## Lincomycin versus untreated gun1-102 mutant Arabidopsis thaliana seedlings (1 to 281 of 563)

Seedlings of the Arabidopsis thaliana gun1-102 mutant were grown for 6 days on Murashige and Skoog agar with 2% sucrose, with or without 550 µM lincomycin. Whole seedlings were compared by label-free proteomics. Lincomycin blocks plastid translation and chloroplast development. GUN1 is thought to be required for the retrograde signal that normally represses nuclear photosynthesis genes when this happens, so its loss might let plastid-destined proteins keep being made, yet plastid proteins still collapse in the mutant.

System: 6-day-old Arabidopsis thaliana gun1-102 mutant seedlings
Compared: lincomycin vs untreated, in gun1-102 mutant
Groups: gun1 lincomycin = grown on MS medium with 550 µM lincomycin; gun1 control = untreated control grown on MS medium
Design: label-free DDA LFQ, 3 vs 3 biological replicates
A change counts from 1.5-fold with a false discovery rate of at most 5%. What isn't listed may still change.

Of 2424 proteins compared, 156 were higher and 407 lower in “gun1 lincomycin” than in “gun1 control”.

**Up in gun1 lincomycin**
At4g00585 (Transmembrane protein): 16x, 3/3 agree, q=0.006; RTNLB3 (Reticulon-like protein B3): 5.3x, 3/3 agree, q=0.002; UGT78D1 (Flavonol-3-O-rhamnosyltransferase): 5.2x, 3/3 agree, q=0.05; MDH2 (Malate dehydrogenase 2, cytoplasmic): 4.9x, 3/3 agree, q=0.008; CSD1 (Superoxide dismutase [Cu-Zn] 1): 4.8x, 3/3 agree, q=0.002; At3g14220 (GDSL esterase/lipase At3g14220): 4.8x, 3/3 agree, q=0.0003; BGLU26 (Beta-glucosidase 26, peroxisomal): 4.4x, 3/3 agree, q=0.002; At4g25140 (Oleosin 18.5 kDa): 4.4x, 3/3 agree, q=0.008; TIM8 (Mitochondrial import inner membrane translocase subunit TIM8): 4.4x, 3/3 agree, q=0.01; RPS23B/RPS23A (Small ribosomal subunit protein uS12y): 3.9x, 3/3 agree, q=0.02; BGAL9 (Beta-galactosidase 9): 3.9x, 3/3 agree, q=0.02; ATUSP (AT3g53990): 3.8x, 3/3 agree, q=0.0005; ACX2 (Acyl-coenzyme A oxidase 2, peroxisomal): 3.8x, 3/3 agree, q=0.002; GASA14 (Gibberellin-regulated protein 14): 3.7x, 3/3 agree, q=0.05; At1g13440 (glyceraldehyde-3-phosphate dehydrogenase (phosphorylating)): 3.6x, 3/3 agree, q=0.006; RBP45A (Polyadenylate-binding protein RBP45A): 3.6x, 2/2 agree, q=0.02; SCPL49 (Serine carboxypeptidase-like 49): 3.6x, 3/3 agree, q=0.01; At1g29470 (Probable methyltransferase PMT24): 3.4x, 3/3 agree, q=0.0008; PAP10 (Purple acid phosphatase 10): 3.4x, 3/3 agree, q=0.005; MEB1 (Membrane protein of ER body 1): 3.3x, 2/2 agree, q=0.04; At3g23300/At4g14360 (Probable methyltransferase PMT1): 3.3x, 3/3 agree, q=0.03; HIRD11 (Dehydrin HIRD11): 3.3x, 3/3 agree, q=0.03; At3g28300/At3g28290 (UPF0496 protein At3g28300): 3.2x, 3/3 agree, q=0.0004.
CAD9 (Probable cinnamyl alcohol dehydrogenase 9): 3.2x, 3/3 agree, q=0.0002; FER1 (Ferritin-1, chloroplastic): 3.2x, 3/3 agree, q=0.003; QCR6-1 (Cytochrome b-c1 complex subunit 6-1, mitochondrial): 3.1x, 3/3 agree, q=0.02; KTI4 (Kunitz trypsin inhibitor 4): 3.1x, 3/3 agree, q=0.03; At5g08300 (Succinate--CoA ligase [ADP-forming] subunit alpha-1, mitochondrial): 3.1x, 3/3 agree, q=0.001; At1g76200 (NADH dehydrogenase [ubiquinone] 1 beta subcomplex subunit 2): 2.9x, 3/3 agree, q=0.04; At2g43610 (Endochitinase At2g43610): 2.9x, 3/3 agree, q=0.006; HMGB3/HMGB2 (High mobility group B protein 3): 2.9x, 3/3 agree, q=0.009; At3g26450 (Major latex protein, putative): 2.8x, 3/3 agree, q=0.006; NIFS1 (Cysteine desulfurase, mitochondrial): 2.8x, 3/3 agree, q=0.002; At4g23680 (AT4g23680/F9D16_150): 2.7x, 3/3 agree, q=0.0004; MLP28 (MLP-like protein 28): 2.7x, 3/3 agree, q=0.02; LOX1 (Linoleate 9S-lipoxygenase 1): 2.7x, 3/3 agree, q=0.002; MKP11.4 (Endoplasmic reticulum transmembrane protein): 2.7x, 3/3 agree, q=0.004; DRT100 (DNA damage-repair/toleration protein DRT100): 2.7x, 2/2 agree, q=0.03; At1g71840 (Transducin family protein / WD-40 repeat family protein): 2.6x, 3/3 agree, q=0.01; MES3 (Methylesterase 3): 2.6x, 3/3 agree, q=0.01; MRG7.18 (Uncharacterized protein At5g18230): 2.6x, 3/3 agree, q=0.04; CPN60B3 (Chaperonin 60 subunit beta 3, chloroplastic): 2.6x, 3/3 agree, q=0.05; GLN1-3 (Glutamine synthetase cytosolic isozyme 1-3): 2.6x, 3/3 agree, q=0.002; LON1 (Lon protease homolog 1, mitochondrial): 2.5x, 3/3 agree, q=0.004; CSN5A (COP9 signalosome complex subunit 5a): 2.5x, 3/3 agree, q=0.006; dl3740c (HSR201-like protein): 2.5x, 3/3 agree, q=0.01.
At2g26230 (Uricase): 2.5x, 3/3 agree, q=0.04; RPL18AB (Large ribosomal subunit protein eL20y): 2.5x, 3/3 agree, q=0.02; BGAL10 (Beta-galactosidase 10): 2.5x, 3/3 agree, q=0.01; HP30-2 (Chloroplastic import inner membrane translocase subunit HP30-2): 2.5x, 3/3 agree, q=0.04; PER34 (Peroxidase 34): 2.4x, 3/3 agree, q=0.002; AGAL1 (Alpha-galactosidase 1): 2.4x, 3/3 agree, q=0.02; LACS6 (Long chain acyl-CoA synthetase 6, peroxisomal): 2.4x, 3/3 agree, q=0.008; FLDH (NAD(P)-binding Rossmann-fold superfamily protein): 2.4x, 3/3 agree, q=0.03; NRS/ER (Bifunctional dTDP-4-dehydrorhamnose 3,5-epimerase/dTDP-4-dehydrorhamnose reductase): 2.4x, 3/3 agree, q=0.04; ATR1 (NADPH--cytochrome P450 reductase 1): 2.4x, 3/3 agree, q=0.007; GSTF6 (Glutathione S-transferase F6): 2.4x, 3/3 agree, q=0.003; APS4 (ATP sulfurylase 4, chloroplastic): 2.4x, 3/3 agree, q=0.01; JAL22 (Jacalin-related lectin 22): 2.3x, 3/3 agree, q=0.002; IAR4 (Pyruvate dehydrogenase E1 component subunit alpha-2, mitochondrial): 2.3x, 3/3 agree, q=0.003; CYP86A2 (Cytochrome P450 86A2): 2.3x, 3/3 agree, q=0.008; RPS19A (Small ribosomal subunit protein eS19z): 2.3x, 3/3 agree, q=0.02; PER12 (Peroxidase 12): 2.3x, 3/3 agree, q=0.008; RPS20B (Small ribosomal subunit protein uS10y): 2.2x, 3/3 agree, q=0.005; ANN1 (Annexin D1): 2.2x, 3/3 agree, q=0.001; At5g14590 (Isocitrate dehydrogenase [NADP], chloroplastic/mitochondrial): 2.2x, 3/3 agree, q=0.006; AXX17_At5g20770 (Sucrose synthase): 2.2x, 3/3 agree, q=0.02; GRF7 (14-3-3-like protein GF14 nu): 2.2x, 3/3 agree, q=0.01; ACO1 (Aconitate hydratase 1): 2.2x, 3/3 agree, q=0.001.
At4g23670 (AT4G23670 protein): 2.2x, 3/3 agree, q=0.0005; At2g37990 (Ribosome biogenesis regulatory protein homolog): 2.2x, 3/3 agree, q=0.03; AXX17_At5g07630 (HXXXD-type acyl-transferase family protein): 2.2x, 3/3 agree, q=0.05; At1g33590 (Leucine-rich repeat (LRR) family protein): 2.2x, 3/3 agree, q=0.04; BGAL1 (Beta-galactosidase 1): 2.2x, 3/3 agree, q=0.01; TIM9 (Mitochondrial import inner membrane translocase subunit TIM9): 2.1x, 3/3 agree, q=0.01; S-ACP-DES5 (Stearoyl-[acyl-carrier-protein] 9-desaturase 5, chloroplastic): 2.1x, 3/3 agree, q=0.03; At2g44790 (Uclacyanin-2): 2.1x, 3/3 agree, q=0.006; IGMT4 (Indole glucosinolate O-methyltransferase 4): 2.1x, 3/3 agree, q=0.01; PHOS34 (Universal stress protein PHOS34): 2.1x, 3/3 agree, q=0.04; At4g18440 (Adenylosuccinate lyase): 2.1x, 3/3 agree, q=0.05; MPA24.10 (2-oxoglutarate dehydrogenase, mitochondrial): 2.1x, 3/3 agree, q=0.02; TKL-2 (Transketolase-2, chloroplastic): 2.1x, 3/3 agree, q=0.007; At2g20760 (Clathrin light chain 1): 2x, 3/3 agree, q=0.009; PLDDELTA (Phospholipase D delta): 2x, 3/3 agree, q=0.02; UXS2 (UDP-glucuronic acid decarboxylase 2): 2x, 3/3 agree, q=0.01; GAD1 (Glutamate decarboxylase 1): 2x, 3/3 agree, q=0.005; HDT1 (Histone deacetylase HDT1): 2x, 3/3 agree, q=0.01; JAL20 (Jacalin-related lectin 20): 2x, 3/3 agree, q=0.04; T24C20_20 (AT3G48140 protein): 2x, 3/3 agree, q=0.02; MLP1 (At1g14950/F10B6_18): 2x, 3/3 agree, q=0.04; DL4585C (Poly(U)-specific endoribonuclease-B protein): 2x, 3/3 agree, q=0.05; PYRD (Dihydroorotate dehydrogenase (quinone), mitochondrial): 2x, 3/3 agree, q=0.03.
MVP1 (Inactive GDSL esterase/lipase-like protein 25): 2x, 3/3 agree, q=0.01; CBP1 (At2g28790): 2x, 3/3 agree, q=0.04; At3g07010 (Probable pectate lyase 8): 1.9x, 3/3 agree, q=0.05; ELF5A-3 (Eukaryotic translation initiation factor 5A-3): 1.9x, 3/3 agree, q=0.04; ANN2 (Annexin D2): 1.9x, 3/3 agree, q=0.006; ABCF1 (ABC transporter F family member 1): 1.9x, 3/3 agree, q=0.04; DSK2A (Ubiquitin domain-containing protein DSK2a): 1.9x, 3/3 agree, q=0.03; VEP1 (3-oxo-Delta(4,5)-steroid 5-beta-reductase): 1.9x, 3/3 agree, q=0.05; CUL1 (Cullin-1): 1.9x, 3/3 agree, q=0.04; NSP1 (Thiohydroximate-O-sulfate sulfur/sulfate-lyase (nitrile-forming) NSP1): 1.9x, 3/3 agree, q=0.01.

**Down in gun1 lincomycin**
psaA (Photosystem I P700 chlorophyll a apoprotein A1): 6600x, 2/2 agree, q=1e-06; BCA1 (Beta carbonic anhydrase 1, chloroplastic): 2300x, 3/3 agree, q=8e-07; rps3 (Small ribosomal subunit protein uS3c): 1800x, 3/3 agree, q=1e-06; petA (Cytochrome f): 1700x, 2/2 agree, q=8e-06; PSBQ2 (Oxygen-evolving enhancer protein 3-2, chloroplastic): 1300x, 3/3 agree, q=2e-06; PSAF (Photosystem I reaction center subunit III, chloroplastic): 1200x, 2/2 agree, q=1e-06; psaD1/PSAD2 (Photosystem I reaction center subunit II-1, chloroplastic): 970x, 3/3 agree, q=4e-06; psbB (Photosystem II CP47 reaction center protein): 750x, 2/2 agree, q=0.0004; ATPD (ATP synthase subunit delta, chloroplastic): 690x, 3/3 agree, q=1e-06; LHCA3 (Photosystem I chlorophyll a/b-binding protein 3-1, chloroplastic): 460x, 3/3 agree, q=2e-06; atpA (ATP synthase subunit alpha, chloroplastic): 380x, 3/3 agree, q=4e-06; PSAE1 (Photosystem I reaction center subunit IV A, chloroplastic): 330x, 2/2 agree, q=2e-06; LHCB4.2 (Chlorophyll a-b binding protein CP29.2, chloroplastic): 330x, 3/3 agree, q=1e-05; LHCA4 (Chlorophyll a-b binding protein 4, chloroplastic): 300x, 2/2 agree, q=2e-05; PSBQ1 (Oxygen-evolving enhancer protein 3-1, chloroplastic): 270x, 3/3 agree, q=5e-05.
LHCB4.1 (Chlorophyll a-b binding protein CP29.1, chloroplastic): 250x, 3/3 agree, q=4e-06; PTAC16 (Protein PLASTID TRANSCRIPTIONALLY ACTIVE 16, chloroplastic): 240x, 3/3 agree, q=4e-06; PDE334 (AT4g32260/F10M6_100): 200x, 2/2 agree, q=6e-06; RBCS-3B/RBCS-2B (Ribulose bisphosphate carboxylase small subunit 3B, chloroplastic): 200x, 3/3 agree, q=2e-06; AXX17_At1g16590 (Chlorophyll a-b binding protein, chloroplastic): 180x, 3/3 agree, q=3e-06; LOX2 (Lipoxygenase 2, chloroplastic): 180x, 3/3 agree, q=3e-05; CHLM (Magnesium protoporphyrin IX methyltransferase, chloroplastic): 180x, 3/3 agree, q=9e-06; rbcL (Ribulose bisphosphate carboxylase large chain): 170x, 3/3 agree, q=2e-05; psbC (Photosystem II CP43 reaction center protein): 130x, 3/3 agree, q=2e-05; LFNR2 (Ferredoxin--NADP reductase, leaf isozyme 2, chloroplastic): 130x, 3/3 agree, q=5e-06; atpF (ATP synthase subunit b, chloroplastic): 120x, 2/2 agree, q=0.0001; PSBO2 (Oxygen-evolving enhancer protein 1-2, chloroplastic): 110x, 2/2 agree, q=2e-05; PSBS (Photosystem II 22 kDa protein, chloroplastic): 100x, 3/3 agree, q=8e-07; RPL17 (Large ribosomal subunit protein bL17c): 100x, 2/2 agree, q=0.0001; rps5 (Small ribosomal subunit protein uS5c): 97x, 3/3 agree, q=2e-05.
ATPC1 (ATP synthase gamma chain 1, chloroplastic): 89x, 3/3 agree, q=1e-05; RPL5 (Large ribosomal subunit protein uL5c): 86x, 3/3 agree, q=2e-06; RPS17 (Small ribosomal subunit protein uS17c): 84x, 2/2 agree, q=1e-05; atpB (ATP synthase subunit beta, chloroplastic): 83x, 3/3 agree, q=4e-06; CSP41B (Chloroplast stem-loop binding protein of 41 kDa b, chloroplastic): 80x, 3/3 agree, q=3e-06; CFBP1 (Fructose-1,6-bisphosphatase 1, chloroplastic): 78x, 3/3 agree, q=6e-05; RBCS-1A (Ribulose bisphosphate carboxylase small subunit 1A, chloroplastic): 75x, 3/3 agree, q=1e-06; LHCA1 (Chlorophyll a-b binding protein 6, chloroplastic): 74x, 2/2 agree, q=0.003; AGT1 (Serine--glyoxylate aminotransferase): 66x, 3/3 agree, q=0.0003; RPL9 (Large ribosomal subunit protein bL9c): 66x, 3/3 agree, q=6e-05; RPL15 (Large ribosomal subunit protein uL15c): 66x, 3/3 agree, q=8e-06; rpl14 (Large ribosomal subunit protein uL14c): 66x, 2/2 agree, q=8e-05; CSP41A (Chloroplast stem-loop binding protein of 41 kDa a, chloroplastic): 65x, 3/3 agree, q=6e-06; LHCB2.1/LHCB2.2/LHCB2.4 (Chlorophyll a-b binding protein 2.1, chloroplastic): 62x, 2/2 agree, q=0.002; HCF244 (Protein HIGH CHLOROPHYLL FLUORESCENCE PHENOTYPE 244, chloroplastic): 60x, 3/3 agree, q=5e-05.
PSAL (Photosystem I reaction center subunit XI, chloroplastic): 59x, 2/2 agree, q=6e-06; REC1 (Protein REDUCED CHLOROPLAST COVERAGE 1): 59x, 3/3 agree, q=6e-06; RPL6 (Large ribosomal subunit protein uL6c): 55x, 3/3 agree, q=8e-06; RPL21 (Large ribosomal subunit protein bL21c): 52x, 2/2 agree, q=4e-05; STR4 (Rhodanese-like domain-containing protein 4, chloroplastic): 47x, 3/3 agree, q=8e-06; GAPA2 (Glyceraldehyde-3-phosphate dehydrogenase GAPA2, chloroplastic): 46x, 3/3 agree, q=3e-06; HCF136 (Photosystem II stability/assembly factor HCF136, chloroplastic): 43x, 3/3 agree, q=0.0003; At1g32060 (Phosphoribulokinase, chloroplastic): 42x, 3/3 agree, q=6e-06; LHCB5 (Chlorophyll a-b binding protein CP26, chloroplastic): 42x, 3/3 agree, q=0.0001; PSBP1 (Oxygen-evolving enhancer protein 2-1, chloroplastic): 40x, 3/3 agree, q=0.0005; At4g02530 (Thylakoid lumenal 16.5 kDa protein, chloroplastic): 40x, 3/3 agree, q=0.0007; BCA2 (Beta carbonic anhydrase 2, chloroplastic): 39x, 3/3 agree, q=2e-06; HHL1 (Protein HHL1, chloroplastic): 38x, 2/2 agree, q=9e-05; At5g14910 (AT5g14910/F2G14_30): 32x, 2/2 agree, q=0.0002; PSBO1 (Oxygen-evolving enhancer protein 1-1, chloroplastic): 32x, 3/3 agree, q=2e-06.
At3g02730 (Thioredoxin F1, chloroplastic): 32x, 2/2 agree, q=0.0001; At1g54780 (UPF0603 protein At1g54780, chloroplastic): 32x, 3/3 agree, q=2e-05; PORB (Protochlorophyllide reductase B, chloroplastic): 32x, 3/3 agree, q=1e-06; RPL3A (Large ribosomal subunit protein uL3c): 32x, 3/3 agree, q=1e-05; FTSH5 (ATP-dependent zinc metalloprotease FTSH 5, chloroplastic): 31x, 3/3 agree, q=5e-06; PGLP1B/PGLP1A (Phosphoglycolate phosphatase 1B, chloroplastic): 31x, 3/3 agree, q=0.0001; RPS1 (Small ribosomal subunit protein bS1c): 30x, 3/3 agree, q=4e-05; PSB33 (Rieske (2Fe-2S) domain-containing protein): 29x, 3/3 agree, q=1e-05; TL29 (Thylakoid lumenal 29 kDa protein, chloroplastic): 29x, 3/3 agree, q=0.002; THF1 (Protein THYLAKOID FORMATION 1, chloroplastic): 25x, 3/3 agree, q=8e-05; At5g47190 (Large ribosomal subunit protein bL19cy): 24x, 2/2 agree, q=0.006; LHB1B1 (Chlorophyll a-b binding protein, chloroplastic): 22x, 3/3 agree, q=0.03; PAP8 (Probable plastid-lipid-associated protein 8, chloroplastic): 22x, 3/3 agree, q=1e-05; At5g51010 (Rubredoxin-like superfamily protein): 22x, 3/3 agree, q=0.0002; RPL10 (Large ribosomal subunit protein uL10c): 22x, 2/2 agree, q=0.0005.
ESM1 (GDSL esterase/lipase ESM1): 21x, 3/3 agree, q=0.0004; At1g01080 (At1g01080/T25K16_7): 20x, 2/2 agree, q=0.0002; PORC (Protochlorophyllide reductase C, chloroplastic): 19x, 3/3 agree, q=0.0001; RPS16-1 (Small ribosomal subunit protein bS16cy): 18x, 2/2 agree, q=0.004; At3g55800 (Sedoheptulose-1,7-bisphosphatase, chloroplastic): 16x, 3/3 agree, q=5e-06; MFP1 (MAR-binding filament-like protein 1): 16x, 3/3 agree, q=0.0003; RCA (Ribulose bisphosphate carboxylase/oxygenase activase, chloroplastic): 16x, 3/3 agree, q=7e-06; FTSH2 (ATP-dependent zinc metalloprotease FTSH 2, chloroplastic): 16x, 3/3 agree, q=8e-05; RPL24 (Large ribosomal subunit protein uL24c): 15x, 3/3 agree, q=5e-05; LFNR1 (Ferredoxin--NADP reductase, leaf isozyme 1, chloroplastic): 15x, 3/3 agree, q=3e-06; RPL4 (Large ribosomal subunit protein uL4c): 15x, 3/3 agree, q=0.0004; PRXQ (Peroxiredoxin Q, chloroplastic): 15x, 3/3 agree, q=0.0003; At1g17220 (Translation initiation factor IF-2, chloroplastic): 15x, 3/3 agree, q=2e-05; PMDH2 (Malate dehydrogenase 2, peroxisomal): 15x, 3/3 agree, q=1e-05; CBBY (CBBY-like protein): 14x, 3/3 agree, q=5e-05.
CLPR1 (ATP-dependent Clp protease proteolytic subunit-related protein 1, chloroplastic): 14x, 3/3 agree, q=2e-05; At1g03680 (Thioredoxin M1, chloroplastic): 14x, 3/3 agree, q=0.01; rpl2-A (Large ribosomal subunit protein uL2cz/uL2cy): 14x, 2/2 agree, q=0.04; CHLH (Magnesium-chelatase subunit ChlH, chloroplastic): 14x, 3/3 agree, q=0.0005; petC (Cytochrome b6-f complex iron-sulfur subunit, chloroplastic): 13x, 2/2 agree, q=0.03; AOR (NADPH-dependent alkenal/one oxidoreductase, chloroplastic): 13x, 3/3 agree, q=0.0001; RAF1.1 (Rubisco accumulation factor 1.1, chloroplastic): 13x, 2/2 agree, q=0.001; RPL31 (Large ribosomal subunit protein bL31c): 13x, 2/2 agree, q=0.002; GLYK (D-glycerate 3-kinase, chloroplastic): 13x, 3/3 agree, q=0.0003; At1g56190 (Phosphoglycerate kinase 2, chloroplastic): 13x, 3/3 agree, q=9e-05; PAP4 (Probable plastid-lipid-associated protein 4, chloroplastic): 13x, 3/3 agree, q=2e-05; HPR (Glycerate dehydrogenase HPR, peroxisomal): 13x, 3/3 agree, q=8e-06; ACR11 (ACT domain-containing protein ACR11): 13x, 2/2 agree, q=0.0001.

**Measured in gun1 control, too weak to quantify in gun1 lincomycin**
atpE (ATP synthase epsilon chain, chloroplastic): 3/3 replicates; psaC (Photosystem I iron-sulfur center): 3/3 replicates; rps7-A (Small ribosomal subunit protein uS7cz/uS7cy): 3/3 replicates; psbH (Photosystem II reaction center protein H): 3/3 replicates; RPS20 (Small ribosomal subunit protein bS20c): 3/3 replicates; rps4 (Small ribosomal subunit protein uS4c): 3/3 replicates; petB (Cytochrome b6): 3/3 replicates; RPS13 (Small ribosomal subunit protein uS13c): 3/3 replicates; PSBR (Photosystem II 10 kDa polypeptide, chloroplastic): 3/3 replicates; PSB27-1 (Photosystem II repair protein PSB27-H1, chloroplastic): 3/3 replicates; rpl16 (Large ribosomal subunit protein uL16c): 3/3 replicates; RIQ1 (Wiskott-aldrich syndrome family protein, putative (DUF1118)): 3/3 replicates; rps12-A (Small ribosomal subunit protein uS12cz/uS12cy): 3/3 replicates; PSRP5 (Large ribosomal subunit protein cL37): 3/3 replicates; PSAE2 (Photosystem I reaction center subunit IV B, chloroplastic): 3/3 replicates; FBA5 (Fructose-bisphosphate aldolase 5, cytosolic): 3/3 replicates; At5g24490 (30S ribosomal protein): 3/3 replicates; FIP (AT5g02160): 3/3 replicates; rpl22 (Large ribosomal subunit protein uL22c): 3/3 replicates; TL17 (Thylakoid lumenal 17.4 kDa protein, chloroplastic): 3/3 replicates; EMB86 (Alanine--tRNA ligase, chloroplastic/mitochondrial): 3/3 replicates; TGH (G patch domain-containing protein TGH): 3/3 replicates; PSB28 (Photosystem II reaction center PSB28 protein, chloroplastic): 3/3 replicates; OEP6 (At3g63160): 3/3 replicates; MPH1 (Protein MAINTENANCE OF PSII UNDER HIGH LIGHT 1): 3/3 replicates; RPL28 (Large ribosomal subunit protein bL28c): 3/3 replicates; PLGG1 (Plastidal glycolate/glycerate translocator 1, chloroplastic): 3/3 replicates; rps18 (Small ribosomal subunit protein bS18c): 3/3 replicates.
CAO (Signal recognition particle 43 kDa protein, chloroplastic): 3/3 replicates; CRR41 (Protein CHLORORESPIRATORY REDUCTION 41, chloroplastic): 3/3 replicates; RPS31 (Small ribosomal subunit protein bTHXc): 3/3 replicates; PPD6 (PsbP domain-containing protein 6, chloroplastic): 3/3 replicates; RIQ2 (Transmembrane protein, putative (DUF1118)): 3/3 replicates; F6D8.27 (F6D8.27 protein): 3/3 replicates; LSMT-L ([Fructose-bisphosphate aldolase]-lysine N-methyltransferase, chloroplastic): 3/3 replicates; At2g44920 (Thylakoid lumenal 15 kDa protein 1, chloroplastic): 3/3 replicates; TATB (Sec-independent protein translocase protein TATB, chloroplastic): 3/3 replicates; PPD5 (PsbP domain-containing protein 5, chloroplastic): 3/3 replicates; HCF173 (Protein HIGH CHLOROPHYLL FLUORESCENCE PHENOTYPE 173, chloroplastic): 3/3 replicates; FKBP16-4 (Peptidyl-prolyl cis-trans isomerase FKBP16-4, chloroplastic): 3/3 replicates; At3g61870 (Plant/protein): 3/3 replicates; ndhH (NAD(P)H-quinone oxidoreductase subunit H, chloroplastic): 3/3 replicates; rpoC2 (DNA-directed RNA polymerase subunit beta''): 3/3 replicates; SKL2 (Probable inactive shikimate kinase like 2, chloroplastic): 3/3 replicates; At5g47840 (Adenylate kinase 2, chloroplastic): 3/3 replicates; rps11 (Small ribosomal subunit protein uS11c): 3/3 replicates; FTSH1 (ATP-dependent zinc metalloprotease FTSH 1, chloroplastic): 3/3 replicates; At1g54500 (At1g54500/F20D21_31): 3/3 replicates; At4g27700 (Rhodanese-like domain-containing protein 14, chloroplastic): 3/3 replicates; SRRP1 (AT3g23700/MYM9_3): 3/3 replicates; ndhN (NAD(P)H-quinone oxidoreductase subunit N, chloroplastic): 3/3 replicates; LTD (Protein LHCP TRANSLOCATION DEFECT): 3/3 replicates; At3g63540 (Thylakoid lumenal 19 kDa protein, chloroplastic): 3/3 replicates; At4g39970 (Haloacid dehalogenase-like hydrolase domain-containing protein At4g39970): 3/3 replicates; ROQH (At4g31530): 3/3 replicates; ISPD (2-C-methyl-D-erythritol 4-phosphate cytidylyltransferase, chloroplastic): 3/3 replicates.
MIF21.11 (indole-3-glycerol-phosphate synthase): 3/3 replicates; REC3 (Protein REDUCED CHLOROPLAST COVERAGE 3): 3/3 replicates; rpoB (DNA-directed RNA polymerase subunit beta): 3/3 replicates; HEMA1 (Glutamyl-tRNA reductase 1, chloroplastic): 3/3 replicates; UGT74F2 (UDP-glycosyltransferase 74F2): 3/3 replicates; VDE1 (Violaxanthin de-epoxidase, chloroplastic): 3/3 replicates; At1g21500 (AT1G21500 protein): 3/3 replicates; AXX17_At3g32040 (Uncharacterized protein): 3/3 replicates; CRR6 (Protein CHLORORESPIRATORY REDUCTION 6, chloroplastic): 3/3 replicates; PNSL3 (Photosynthetic NDH subunit of lumenal location 3, chloroplastic): 3/3 replicates; rpl33 (Large ribosomal subunit protein bL33c): 3/3 replicates; At1g57770 (FAD/NAD(P)-binding oxidoreductase family protein): 3/3 replicates; NDHV (DUF2996 family protein): 3/3 replicates; HIR2 (Hypersensitive-induced response protein 2): 3/3 replicates; LHCB4.3 (Chlorophyll a-b binding protein CP29.3, chloroplastic): 3/3 replicates; MEE13.8 (P-loop containing nucleoside triphosphate hydrolases superfamily protein): 3/3 replicates; FATA2 (Oleoyl-acyl carrier protein thioesterase 2, chloroplastic): 3/3 replicates; DPE1 (4-alpha-glucanotransferase DPE1, chloroplastic/amyloplastic): 3/3 replicates; FHY1 (Flavin mononucleotide hydrolase 1, chloroplatic): 3/3 replicates; At1g49975 (At1g49975): 3/3 replicates.

Photosynthetic and plastid translation proteins drop by orders of magnitude, including psaA, cytochrome f, the Rubisco large and small subunits, PsbO2, light-harvesting proteins and plastid ribosomal proteins. Several of these, such as psaC, petB and PsbR, are not detected in treated seedlings. The proteins that increase include mitochondrial respiratory subunits, TIM8, Cu/Zn superoxide dismutase, peroxisomal beta-oxidation and beta-glucosidase enzymes, and ER-body and vacuolar proteins, indicating a cell-wide reprogramming outside the plastid.